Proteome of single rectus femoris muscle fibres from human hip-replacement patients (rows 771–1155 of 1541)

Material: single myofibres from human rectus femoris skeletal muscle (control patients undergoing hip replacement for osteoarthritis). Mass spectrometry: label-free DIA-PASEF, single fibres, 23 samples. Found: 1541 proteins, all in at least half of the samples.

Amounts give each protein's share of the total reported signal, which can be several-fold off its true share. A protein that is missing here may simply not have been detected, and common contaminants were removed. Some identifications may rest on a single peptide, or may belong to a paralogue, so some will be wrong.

| Gene | Protein | Share (ppm) |
| --- | --- | --- |
| SNRPD3 | Small nuclear ribonucleoprotein Sm D3 | 51 |
| ATP5MG | ATP synthase F(0) complex subunit g, mitochondrial | 51 |
| COL6A3 | Collagen alpha-3(VI) chain | 51 |
| ACSL3 | Fatty acid CoA ligase Acsl3 | 51 |
| RPL8 | Large ribosomal subunit protein uL2 | 51 |
| GPD2 | Glycerol-3-phosphate dehydrogenase, mitochondrial | 51 |
| NARS1 | Asparagine--tRNA ligase, cytoplasmic | 51 |
| AHCYL2 | Adenosylhomocysteinase 3 | 51 |
| NID1 | Nidogen-1 | 51 |
| PIN1 | Peptidyl-prolyl cis-trans isomerase NIMA-interacting 1 | 51 |
| NAXD | ATP-dependent (S)-NAD(P)H-hydrate dehydratase | 51 |
| PGD | 6-phosphogluconate dehydrogenase, decarboxylating | 51 |
| HNRNPDL | Heterogeneous nuclear ribonucleoprotein D-like | 51 |
| GPX4 | Phospholipid hydroperoxide glutathione peroxidase GPX4 | 50 |
| ALDH7A1 | Alpha-aminoadipic semialdehyde dehydrogenase | 50 |
| DDX19B | ATP-dependent RNA helicase DDX19B | 50 |
| NDUFA13 | NADH dehydrogenase [ubiquinone] 1 alpha subcomplex subunit 13 | 50 |
| SLC4A1 | Band 3 anion transport protein | 50 |
| DPYSL2 | Dihydropyrimidinase-related protein 2 | 50 |
| RPN1 | Dolichyl-diphosphooligosaccharide--protein glycosyltransferase subunit 1 | 50 |
| ITGB1 | Integrin beta-1 | 50 |
| C4A | Complement C4-A | 50 |
| CCT4 | T-complex protein 1 subunit delta | 50 |
| TPSB2 | Tryptase beta-2 | 50 |
| MAOB | Amine oxidase [flavin-containing] B | 49 |
| BCAP31 | B-cell receptor-associated protein 31 | 49 |
| SLC25A6 | ADP/ATP translocase 3 | 49 |
| PRDX4 | Peroxiredoxin-4 | 49 |
| MYH4 | Myosin-4 | 49 |
| EIF2S1 | Eukaryotic translation initiation factor 2 subunit 1 | 49 |
| METAP2 | Methionine aminopeptidase 2 | 49 |
| EPHX1 | Epoxide hydrolase 1 | 49 |
| LAMC1 | Laminin subunit gamma-1 | 49 |
| COQ3 | Ubiquinone biosynthesis O-methyltransferase, mitochondrial | 48 |
| IMPA1 | Inositol monophosphatase 1 | 48 |
| JPH2 | Junctophilin-2 | 48 |
| GBE1 | 1,4-alpha-glucan-branching enzyme | 48 |
| PROB1 | Proline-rich basic protein 1 | 47 |
| STAC3 | SH3 and cysteine-rich domain-containing protein 3 | 47 |
| VBP1 | Prefoldin subunit 3 | 47 |
| ERLIN2 | Erlin-2 | 47 |
| FAM162A | Protein FAM162A | 47 |
| SUN2 | SUN domain-containing protein 2 | 47 |
| MAP4 | Microtubule-associated protein 4 | 47 |
| TUBA8 | Tubulin alpha-8 chain | 47 |
| PA2G4 | Proliferation-associated protein 2G4 | 47 |
| YWHAH | 14-3-3 protein eta | 47 |
| MT-CO1 | Cytochrome c oxidase subunit 1 | 46 |
| IGHV3-7 | Immunoglobulin heavy variable 3-7 | 46 |
| ACAD8 | Isobutyryl-CoA dehydrogenase, mitochondrial | 46 |
| CAVIN2 | Caveolae-associated protein 2 | 46 |
| ABLIM2 | Actin-binding LIM protein 2 | 46 |
| ACTN4 | Alpha-actinin-4 | 46 |
| NAPA | Alpha-soluble NSF attachment protein | 46 |
| S100A4 | Protein S100-A4 | 46 |
| RPS7 | Small ribosomal subunit protein eS7 | 46 |
| RAP1A | Ras-related protein Rap-1A | 46 |
| NDUFB9 | NADH dehydrogenase [ubiquinone] 1 beta subcomplex subunit 9 | 46 |
| LAMB2 | Laminin subunit beta-2 | 46 |
| PSMD3 | 26S proteasome non-ATPase regulatory subunit 3 | 45 |
| ADHFE1 | Hydroxyacid-oxoacid transhydrogenase, mitochondrial | 45 |
| IGHG4 | Immunoglobulin heavy constant gamma 4 | 45 |
| PSMD12 | 26S proteasome non-ATPase regulatory subunit 12 | 45 |
| MLIP | Muscular LMNA-interacting protein | 45 |
| HYI | Putative hydroxypyruvate isomerase | 44 |
| PSMC2 | 26S proteasome regulatory subunit 7 | 44 |
| RPS16 | Small ribosomal subunit protein uS9 | 44 |
| PLS3 | Plastin-3 | 44 |
| GSR | Glutathione reductase, mitochondrial | 44 |
| DENR | Density-regulated protein | 44 |
| PSMD6 | 26S proteasome non-ATPase regulatory subunit 6 | 44 |
| HNRNPD | Heterogeneous nuclear ribonucleoprotein D0 | 43 |
| OTUB1 | Ubiquitin thioesterase OTUB1 | 43 |
| MT-ND2 | NADH-ubiquinone oxidoreductase chain 2 | 43 |
| KIF5B | Kinesin-1 heavy chain | 43 |
| HMGB2 | High mobility group protein B2 | 43 |
| CDC5L | Cell division cycle 5-like protein | 43 |
| COQ6 | Ubiquinone biosynthesis monooxygenase COQ6, mitochondrial | 43 |
| FECH | Ferrochelatase, mitochondrial | 43 |
| TKT | Transketolase | 43 |
| RPS8 | Small ribosomal subunit protein eS8 | 43 |
| CAPNS1 | Calpain small subunit 1 | 42 |
| H2AZ1 | Histone H2A.Z | 42 |
| MTX2 | Metaxin-2 | 42 |
| ITIH4 | Inter-alpha-trypsin inhibitor heavy chain H4 | 42 |
| IGKV2-30 | Immunoglobulin kappa variable 2-30 | 42 |
| DTNA | Dystrobrevin alpha | 42 |
| SH3GLB1 | Endophilin-B1 | 42 |
| RPS10 | Small ribosomal subunit protein eS10 | 42 |
| TMEM143 | Transmembrane protein 143 | 42 |
| CPNE3 | Copine-3 | 41 |
| NAMPT | Nicotinamide phosphoribosyltransferase | 41 |
| ALDH1L1 | Cytosolic 10-formyltetrahydrofolate dehydrogenase | 41 |
| RCN1 | Reticulocalbin-1 | 41 |
| GSS | Glutathione synthetase | 41 |
| HSD17B12 | Very-long-chain 3-oxoacyl-CoA reductase | 41 |
| SPTAN1 | Spectrin alpha chain, non-erythrocytic 1 | 40 |
| PPP1R7 | Protein phosphatase 1 regulatory subunit 7 | 40 |
| RALA | Ras-related protein Ral-A | 40 |
| GAMT | Guanidinoacetate N-methyltransferase | 40 |
| UBE2M | NEDD8-conjugating enzyme Ubc12 | 40 |
| PSMD10 | 26S proteasome non-ATPase regulatory subunit 10 | 39 |
| CLIP1 | CAP-Gly domain-containing linker protein 1 | 39 |
| VPS4A | Vacuolar protein sorting-associated protein 4A | 39 |
| SUN1 | SUN domain-containing protein 1 | 39 |
| TIMM17B | Mitochondrial import inner membrane translocase subunit Tim17-B | 39 |
| AIMP1 | Aminoacyl tRNA synthase complex-interacting multifunctional protein 1 | 39 |
| PAICS | Bifunctional phosphoribosylaminoimidazole carboxylase/phosphoribosylaminoimidazole succinocarboxamide synthetase | 39 |
| RPL32 | Large ribosomal subunit protein eL32 | 39 |
| S100A14 | Protein S100-A14 | 39 |
| OXSR1 | Serine/threonine-protein kinase OSR1 | 39 |
| HSD17B4 | Peroxisomal multifunctional enzyme type 2 | 38 |
| BAG2 | BAG family molecular chaperone regulator 2 | 38 |
| MAP2K4 | Dual specificity mitogen-activated protein kinase kinase 4 | 38 |
| COPS6 | COP9 signalosome complex subunit 6 | 38 |
| PPA2 | Inorganic pyrophosphatase 2, mitochondrial | 38 |
| ADH5 | Alcohol dehydrogenase class-3 | 38 |
| NUTF2 | Nuclear transport factor 2 | 38 |
| FABP4 | Fatty acid-binding protein, adipocyte | 38 |
| NDUFA11 | NADH dehydrogenase [ubiquinone] 1 alpha subcomplex subunit 11 | 38 |
| TMED9 | Transmembrane emp24 domain-containing protein 9 | 37 |
| EIF4G1 | Eukaryotic translation initiation factor 4 gamma 1 | 37 |
| SCARB2 | Lysosome membrane protein 2 | 37 |
| ANP32A | Acidic leucine-rich nuclear phosphoprotein 32 family member A | 37 |
| RPL18 | Large ribosomal subunit protein eL18 | 37 |
| PTGR2 | Prostaglandin reductase 2 | 37 |
| RPL38 | Large ribosomal subunit protein eL38 | 37 |
| CALD1 | Caldesmon | 37 |
| CENPV | Centromere protein V | 37 |
| HEXB | Beta-hexosaminidase subunit beta | 37 |
| ABCF1 | ATP-binding cassette sub-family F member 1 | 37 |
| CMPK1 | UMP-CMP kinase | 37 |
| CSNK2A1 | Casein kinase II subunit alpha | 36 |
| CTSC | Dipeptidyl peptidase 1 | 36 |
| TRDN | Triadin | 36 |
| NEK7 | Serine/threonine-protein kinase Nek7 | 36 |
| SLC25A20 | Mitochondrial carnitine/acylcarnitine carrier protein | 36 |
| TPD52L2 | Tumor protein D54 | 36 |
| RWDD1 | RWD domain-containing protein 1 | 36 |
| KDM6B | Lysine-specific demethylase 6B | 36 |
| GLUD1 | Glutamate dehydrogenase 1, mitochondrial | 36 |
| RPL7 | Large ribosomal subunit protein uL30 | 36 |
| ESYT1 | Extended synaptotagmin-1 | 36 |
| LRRC39 | Leucine-rich repeat-containing protein 39 | 36 |
| GRB2 | Growth factor receptor-bound protein 2 | 36 |
| RTN2 | Reticulon-2 | 36 |
| SIRT5 | NAD-dependent protein deacylase sirtuin-5, mitochondrial | 36 |
| TRIM54 | Tripartite motif-containing protein 54 | 35 |
| CRKL | Crk-like protein | 35 |
| SCCPDH | Saccharopine dehydrogenase-like oxidoreductase | 35 |
| LNPK | Endoplasmic reticulum junction formation protein lunapark | 35 |
| ALPK3 | Alpha-protein kinase 3 | 35 |
| RTRAF | RNA transcription, translation and transport factor protein | 35 |
| MTAP | S-methyl-5'-thioadenosine phosphorylase | 35 |
| PLCD4 | 1-phosphatidylinositol 4,5-bisphosphate phosphodiesterase delta-4 | 35 |
| RARS1 | Arginine--tRNA ligase, cytoplasmic | 35 |
| PPIB | Peptidyl-prolyl cis-trans isomerase B | 35 |
| CSE1L | Exportin-2 | 34 |
| SYNE2 | Nesprin-2 | 34 |
| RPS11 | Small ribosomal subunit protein uS17 | 34 |
| CPT2 | Carnitine O-palmitoyltransferase 2, mitochondrial | 34 |
| SSR4 | Translocon-associated protein subunit delta | 34 |
| ERP29 | Endoplasmic reticulum resident protein 29 | 34 |
| EIF3F | Eukaryotic translation initiation factor 3 subunit F | 34 |
| PSMB8 | Proteasome subunit beta type-8 | 34 |
| CHCHD4 | Mitochondrial intermembrane space import and assembly protein 40 | 34 |
| FLOT2 | Flotillin-2 | 34 |
| PRPS1 | Ribose-phosphate pyrophosphokinase 1 | 34 |
| NSF | Vesicle-fusing ATPase | 34 |
| DYNC1I2 | Cytoplasmic dynein 1 intermediate chain 2 | 34 |
| HSD17B8 | (3R)-3-hydroxyacyl-CoA dehydrogenase | 34 |
| ATAD1 | Outer mitochondrial transmembrane helix translocase | 34 |
| TECR | Very-long-chain enoyl-CoA reductase | 33 |
| IGKV3D-20 | Immunoglobulin kappa variable 3D-20 | 33 |
| BST2 | Bone marrow stromal antigen 2 | 33 |
| PSMB2 | Proteasome subunit beta type-2 | 33 |
| TLN1 | Talin-1 | 33 |
| ALDH6A1 | Methylmalonate-semialdehyde/malonate-semialdehyde dehydrogenase [acylating], mitochondrial | 33 |
| XRCC6 | X-ray repair cross-complementing protein 6 | 33 |
| C11orf54 | Ester hydrolase C11orf54 | 33 |
| NAGK | N-acetyl-D-glucosamine kinase | 33 |
| NDUFB5 | NADH dehydrogenase [ubiquinone] 1 beta subcomplex subunit 5, mitochondrial | 33 |
| RAC1 | Ras-related C3 botulinum toxin substrate 1 | 33 |
| QARS1 | Glutamine--tRNA ligase | 33 |
| CAPN2 | Calpain-2 catalytic subunit | 33 |
| PRXL2A | Peroxiredoxin-like 2A | 33 |
| COMT | Catechol O-methyltransferase | 33 |
| LYRM7 | Complex III assembly factor LYRM7 | 33 |
| STOML2 | Stomatin-like protein 2, mitochondrial | 33 |
| RCN2 | Reticulocalbin-2 | 33 |
| TIPRL | TIP41-like protein | 33 |
| TCP1 | T-complex protein 1 subunit alpha | 32 |
| ALAD | Delta-aminolevulinic acid dehydratase | 32 |
| BDH1 | D-beta-hydroxybutyrate dehydrogenase, mitochondrial | 32 |
| PNPO | Pyridoxine-5'-phosphate oxidase | 32 |
| PCBD1 | Pterin-4-alpha-carbinolamine dehydratase | 32 |
| SVIL | Supervillin | 32 |
| RPS6KA6 | Ribosomal protein S6 kinase alpha-6 | 32 |
| AUH | Methylglutaconyl-CoA hydratase, mitochondrial | 32 |
| NAXE | NAD(P)H-hydrate epimerase | 32 |
| APPL1 | DCC-interacting protein 13-alpha | 32 |
| PSMD13 | 26S proteasome non-ATPase regulatory subunit 13 | 32 |
| UBAC1 | Ubiquitin-associated domain-containing protein 1 | 32 |
| PABPC4 | Polyadenylate-binding protein 4 | 32 |
| ACP1 | Low molecular weight phosphotyrosine protein phosphatase | 31 |
| RPL19 | Large ribosomal subunit protein eL19 | 31 |
| PDCD5 | Programmed cell death protein 5 | 31 |
| LANCL1 | Glutathione S-transferase LANCL1 | 31 |
| PPIF | Peptidyl-prolyl cis-trans isomerase F, mitochondrial | 31 |
| DHRS7B | Dehydrogenase/reductase SDR family member 7B | 31 |
| LMAN1 | Protein ERGIC-53 | 31 |
| TNS1 | Tensin-1 | 31 |
| PLAA | Phospholipase A-2-activating protein | 31 |
| DNPEP | Aspartyl aminopeptidase | 31 |
| C4BPA | C4b-binding protein alpha chain | 31 |
| PACSIN2 | Protein kinase C and casein kinase substrate in neurons protein 2 | 31 |
| SNRPE | Small nuclear ribonucleoprotein E | 31 |
| IGFN1 | Immunoglobulin-like and fibronectin type III domain-containing protein 1 | 31 |
| CACNA1S | Voltage-dependent L-type calcium channel subunit alpha-1S | 31 |
| DCTN1 | Dynactin subunit 1 | 31 |
| ATP5PF | ATP synthase peripheral stalk subunit F6, mitochondrial | 31 |
| COQ10A | Coenzyme Q-binding protein COQ10 homolog A, mitochondrial | 30 |
| ELOB | Elongin-B | 30 |
| COL6A1 | Collagen alpha-1(VI) chain | 30 |
| IDI1 | Isopentenyl-diphosphate Delta-isomerase 1 | 30 |
| COPS5 | COP9 signalosome complex subunit 5 | 30 |
| CKAP4 | Cytoskeleton-associated protein 4 | 30 |
| AKR7A2 | Aflatoxin B1 aldehyde reductase member 2 | 30 |
| RPS27 | Small ribosomal subunit protein eS27 | 30 |
| YWHAQ | 14-3-3 protein theta | 29 |
| PFDN2 | Prefoldin subunit 2 | 29 |
| RPS6 | Small ribosomal subunit protein eS6 | 29 |
| ACTR1A | Alpha-centractin | 29 |
| TSN | Translin | 29 |
| RTN4IP1 | NAD(P)H oxidoreductase RTN4IP1, mitochondrial | 29 |
| BTF3L4 | Transcription factor BTF3 homolog 4 | 29 |
| FTL | Ferritin light chain | 29 |
| IGHA2 | Immunoglobulin heavy constant alpha 2 | 29 |
| TMED7 | Transmembrane emp24 domain-containing protein 7 | 29 |
| GLRX | Glutaredoxin-1 | 29 |
| CHMP2A | Charged multivesicular body protein 2a | 29 |
| UBE2D4 | Ubiquitin-conjugating enzyme E2 D4 | 29 |
| PGM5 | Phosphoglucomutase-like protein 5 | 29 |
| ACADSB | Short/branched chain specific acyl-CoA dehydrogenase, mitochondrial | 29 |
| GLRX3 | Glutaredoxin-3 | 29 |
| MCU | Calcium uniporter protein, mitochondrial | 29 |
| PPP5C | Serine/threonine-protein phosphatase 5 | 29 |
| MAPK1 | Mitogen-activated protein kinase 1 | 29 |
| TOM1 | Target of Myb1 membrane trafficking protein | 29 |
| PPP3R1 | Calcineurin subunit B type 1 | 29 |
| HSD17B10 | 3-hydroxyacyl-CoA dehydrogenase type-2 | 29 |
| CCR7 | C-C chemokine receptor type 7 | 29 |
| NIF3L1 | NIF3-like protein 1 | 29 |
| RPS3 | Small ribosomal subunit protein uS3 | 28 |
| IDH3G | Isocitrate dehydrogenase [NAD] subunit gamma, mitochondrial | 28 |
| XPNPEP1 | Xaa-Pro aminopeptidase 1 | 28 |
| PPP2R2A | Serine/threonine-protein phosphatase 2A 55 kDa regulatory subunit B alpha isoform | 28 |
| COL6A2 | Collagen alpha-2(VI) chain | 28 |
| KARS1 | Lysine--tRNA ligase | 28 |
| HRG | Histidine-rich glycoprotein | 28 |
| EIF4A1 | Eukaryotic initiation factor 4A-I | 28 |
| MT-ND5 | NADH-ubiquinone oxidoreductase chain 5 | 28 |
| NPEPL1 | Probable aminopeptidase NPEPL1 | 28 |
| RMDN1 | Regulator of microtubule dynamics protein 1 | 28 |
| HOMER1 | Homer protein homolog 1 | 28 |
| GPS1 | COP9 signalosome complex subunit 1 | 28 |
| OCIAD1 | OCIA domain-containing protein 1 | 28 |
| GRPEL1 | GrpE protein homolog 1, mitochondrial | 28 |
| PSMD1 | 26S proteasome non-ATPase regulatory subunit 1 | 27 |
| FARSB | Phenylalanine--tRNA ligase beta subunit | 27 |
| RPL21 | Large ribosomal subunit protein eL21 | 27 |
| RPS24 | Small ribosomal subunit protein eS24 | 27 |
| EPRS1 | Bifunctional glutamate/proline--tRNA ligase | 27 |
| TXNRD1 | Thioredoxin reductase 1, cytoplasmic | 27 |
| F2 | Prothrombin | 27 |
| FN1 | Fibronectin | 27 |
| CBR4 | 3-oxoacyl-[acyl-carrier-protein] reductase | 27 |
| TOMM70 | Mitochondrial import receptor subunit TOM70 | 27 |
| CSDE1 | Cold shock domain-containing protein E1 | 27 |
| SSBP1 | Single-stranded DNA-binding protein, mitochondrial | 27 |
| RBM3 | RNA-binding protein 3 | 27 |
| CCS | Copper chaperone for superoxide dismutase | 27 |
| SERPINF1 | Pigment epithelium-derived factor | 27 |
| RPL35A | Large ribosomal subunit protein eL33 | 27 |
| CPT1B | Carnitine O-palmitoyltransferase 1, muscle isoform | 27 |
| FUS | RNA-binding protein FUS | 27 |
| AMBP | Protein AMBP | 27 |
| RPL23 | Large ribosomal subunit protein uL14 | 27 |
| IST1 | IST1 homolog | 26 |
| RPS2 | Small ribosomal subunit protein uS5 | 26 |
| SLIRP | SRA stem-loop-interacting RNA-binding protein, mitochondrial | 26 |
| SPTBN1 | Spectrin beta chain, non-erythrocytic 1 | 26 |
| SPR | Sepiapterin reductase | 26 |
| COX6B1 | Cytochrome c oxidase subunit 6B1 | 26 |
| PRKAB2 | 5'-AMP-activated protein kinase subunit beta-2 | 26 |
| SFPQ | Splicing factor, proline- and glutamine-rich | 26 |
| EPM2A |  | 26 |
| RAB14 | Ras-related protein Rab-14 | 26 |
| RPL24 | Large ribosomal subunit protein eL24 | 26 |
| EIF3C | Eukaryotic translation initiation factor 3 subunit C | 26 |
| PARP1 | Poly [ADP-ribose] polymerase 1 | 26 |
| G3BP1 | Ras GTPase-activating protein-binding protein 1 | 26 |
| RPS14 | Small ribosomal subunit protein uS11 | 26 |
| PRKAG1 | 5'-AMP-activated protein kinase subunit gamma-1 | 26 |
| DNPH1 | 5-hydroxymethyl-dUMP N-hydrolase | 26 |
| DNAJA3 | DnaJ homolog subfamily A member 3, mitochondrial | 26 |
| SZRD1 | SUZ RNA-binding domain-containing | 26 |
| SBDS | Ribosome maturation protein SBDS | 26 |
| ACTR3 | Actin-related protein 3 | 26 |
| ITIH1 | Inter-alpha-trypsin inhibitor heavy chain H1 | 26 |
| EEA1 | Early endosome antigen 1 | 26 |
| PPM1A | Protein phosphatase 1A | 26 |
| DSTN | Destrin | 26 |
| HNRNPR | Heterogeneous nuclear ribonucleoprotein R | 25 |
| PPP1R14C | Protein phosphatase 1 regulatory subunit 14C | 25 |
| STX4 | Syntaxin-4 | 25 |
| AQP1 | Aquaporin-1 | 25 |
| MAP2K3 | Dual specificity mitogen-activated protein kinase kinase 3 | 25 |
| RPS28 | Small ribosomal subunit protein eS28 | 25 |
| CLIC5 | Chloride intracellular channel protein 5 | 25 |
| ACAA1 | 3-ketoacyl-CoA thiolase, peroxisomal | 25 |
| CFB | Complement factor B | 25 |
| HNRNPH3 | Heterogeneous nuclear ribonucleoprotein H3 | 25 |
| NME1 | Nucleoside diphosphate kinase A | 25 |
| ARPC2 | Actin-related protein 2/3 complex subunit 2 | 25 |
| REEP5 | Receptor expression-enhancing protein 5 | 25 |
| CPS1 | Carbamoyl-phosphate synthase [ammonia], mitochondrial | 25 |
| PCCA | Propionyl-CoA carboxylase alpha chain, mitochondrial | 25 |
| SMTNL2 | Smoothelin-like protein 2 | 25 |
| RPS9 | Small ribosomal subunit protein uS4 | 25 |
| RO60 | RNA-binding protein RO60 | 25 |
| RPLP1 | Large ribosomal subunit protein P1 | 24 |
| MRPS31 | Small ribosomal subunit protein mS31 | 24 |
| TMT1A | Thiol S-methyltransferase TMT1A | 24 |
| PLPBP | Pyridoxal phosphate homeostasis protein | 24 |
| NES | Nestin | 24 |
| ME2 | NAD-dependent malic enzyme, mitochondrial | 24 |
| TXNDC17 | Thioredoxin domain-containing protein 17 | 24 |
| SPPL2A | Signal peptide peptidase-like 2A | 24 |
| NHLRC2 | NHL repeat-containing protein 2 | 24 |
| TNPO1 | Transportin-1 | 24 |
| SCP2 | Sterol carrier protein 2 | 24 |
| MAPRE1 | Microtubule-associated protein RP/EB family member 1 | 24 |
| GSTM1 | Glutathione S-transferase Mu 1 | 24 |
| ARF6 | ADP-ribosylation factor 6 | 24 |
| STXBP3 | Syntaxin-binding protein 3 | 24 |
| ISCA2 | Iron-sulfur cluster assembly 2 homolog, mitochondrial | 24 |
| FLOT1 | Flotillin-1 | 24 |
| CDC37 | Hsp90 co-chaperone Cdc37 | 24 |
| SH3GLB2 | Endophilin-B2 | 24 |
| DYNC1H1 | Cytoplasmic dynein 1 heavy chain 1 | 24 |
| COL4A2 | Collagen alpha-2(IV) chain | 23 |
| PPA1 | Inorganic pyrophosphatase | 23 |
| PRCP | Lysosomal Pro-X carboxypeptidase | 23 |
| KGD4 | Alpha-ketoglutarate dehydrogenase component 4 | 23 |
| HPRT1 | Hypoxanthine-guanine phosphoribosyltransferase | 23 |
| PEPD | Xaa-Pro dipeptidase | 23 |
| TLN2 | Talin-2 | 23 |
| ACAT2 | Acetyl-CoA acetyltransferase, cytosolic | 23 |
| KTN1 | Kinectin | 23 |
| LETM1 | Mitochondrial proton/calcium exchanger protein | 23 |
| CLTC | Clathrin heavy chain 1 | 23 |
| SRM | Spermidine synthase | 23 |
| TMX4 | Thioredoxin-related transmembrane protein 4 | 23 |
| MYO18A |  | 23 |
| RTCA | RNA 3'-terminal phosphate cyclase | 23 |
| SNTB1 | Beta-1-syntrophin | 23 |
| CD38 | ADP-ribosyl cyclase/cyclic ADP-ribose hydrolase 1 | 22 |
| PSMD8 | 26S proteasome non-ATPase regulatory subunit 8 | 22 |
| RSU1 | Ras suppressor protein 1 | 22 |
| SLC44A2 | Choline transporter-like protein 2 | 22 |
| EHD1 | EH domain-containing protein 1 | 22 |
| USP15 | Ubiquitin carboxyl-terminal hydrolase 15 | 22 |
| NDUFA12 | NADH dehydrogenase [ubiquinone] 1 alpha subcomplex subunit 12 | 22 |
| CIAPIN1 | Anamorsin | 22 |
| LONP1 | Lon protease homolog, mitochondrial | 22 |
| USP5 | Ubiquitin carboxyl-terminal hydrolase 5 | 22 |
| ANP32E | Acidic leucine-rich nuclear phosphoprotein 32 family member E | 22 |
| HLA-A | HLA class I histocompatibility antigen, A alpha chain | 22 |
| PFKFB1 | 6-phosphofructo-2-kinase/fructose-2,6-bisphosphatase 1 | 21 |
| APOE | Apolipoprotein E | 21 |
| NRAP | Nebulin-related-anchoring protein | 21 |
| CUL1 | Cullin-1 | 21 |
| PLIN2 | Perilipin-2 | 21 |
| RPL13 | Large ribosomal subunit protein eL13 | 21 |